== Ribosomal protein (A0A287X998) in Hordeum vulgare ==

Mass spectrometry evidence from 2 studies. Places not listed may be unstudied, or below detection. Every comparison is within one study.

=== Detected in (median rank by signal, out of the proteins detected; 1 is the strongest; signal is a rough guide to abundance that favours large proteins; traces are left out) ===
- root; rank 840 of 1900 (1 study)
- shoot; rank 1000 of 1800 (1 study)
- root tip; rank 2300 of 3900 (1 study)